**PE P-16:0_22:2**

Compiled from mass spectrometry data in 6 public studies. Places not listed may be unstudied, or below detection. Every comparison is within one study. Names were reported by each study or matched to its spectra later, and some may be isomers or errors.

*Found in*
HEK293 cells (Homo sapiens) [1 study]
dedifferentiated liposarcoma cells (Homo sapiens) [1 study]
HCT116 spheroids (Homo sapiens) [1 study]
HT-29 spheroids (Homo sapiens) [1 study]
MCF-7 cells (Homo sapiens) [1 study]
A549 cells (Homo sapiens) [1 study]
bone marrow-derived macrophages (Mus musculus) [1 study]

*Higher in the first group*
bone marrow-derived macrophages from male C57BL/6J mice | TLR7 ligand (48 h) vs no ligand, both preloaded with acetylated LDL | 1.6x (n=4)
bone marrow-derived macrophages from male C57BL/6J mice | TLR9 ligand (48 h) vs no ligand, both preloaded with acetylated LDL | 1.6x (n=4)
bone marrow-derived macrophages differentiated in culture from C57BL/6J mice | TLR7 ligand (48 h) vs untreated | 1.5x (n=4)

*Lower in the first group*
bone marrow-derived macrophages from male C57BL/6J mice | acetylated LDL preload vs untreated | 2x (n=4)
bone marrow-derived macrophages from male C57BL/6J mice | TLR3 ligand (48 h) vs untreated | 1.7x (n=4)
bone marrow-derived macrophages from male C57BL/6J mice | TLR4 ligand (48 h) vs no ligand, both preloaded with acetylated LDL | 1.7x (n=4)
bone marrow-derived macrophages differentiated in culture from C57BL/6J mice | TLR3 ligand (48 h) vs untreated | 2x (n=4)
bone marrow-derived macrophages from C57BL/6J mice | TLR3 ligand (48 h) vs untreated, wild type | 1.6x (n=3)
bone marrow-derived macrophages from C57BL/6J mice, IFNAR knockout | TLR4 ligand plus interferon-gamma vs untreated, in IFNAR knockout cells | 2.1x (n=4)